== rpl12 (Large ribosomal subunit protein uL11) in Danio rerio ==

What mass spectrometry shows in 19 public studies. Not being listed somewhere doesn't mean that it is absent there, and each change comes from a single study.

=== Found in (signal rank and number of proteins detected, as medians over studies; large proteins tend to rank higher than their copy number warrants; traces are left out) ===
- PAC2 cells [rank 170 of 6400 (1 study)]
- endothelial cells [rank 100 of 2000 (1 study)]
- liver [rank 140 of 3000 (2 studies, 83 to 200)]
- embryo [rank 100 of 1500 (3 studies, 73 to 140)]
- larval trunk [rank 220 of 5700 (1 study)]
- larva [rank 340 of 3700 (2 studies, 240 to 440)]
- atrium [rank 470 of 5300 (1 study)]
- ventricle [rank 490 of 5000 (1 study)]
- gut [rank 160 of 480 (1 study)]
- eye [rank 400 of 1700 (2 studies, 340 to 450)]
- testis [rank 330 of 1100 (1 study)]
- heart [rank 380 of 1200 (1 study)]
- heart ventricle [rank 290 of 440 (1 study)]
- sperm [rank 1200 of 4700 (1 study)]
- gastrointestinal tract [rank 720 of 1700 (1 study)]

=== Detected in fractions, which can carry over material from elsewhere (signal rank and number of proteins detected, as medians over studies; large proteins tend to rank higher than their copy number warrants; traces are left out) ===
- lens, cortex [rank 85 of 1600 (1 study)]
- lens, nucleus [rank 100 of 1500 (1 study)]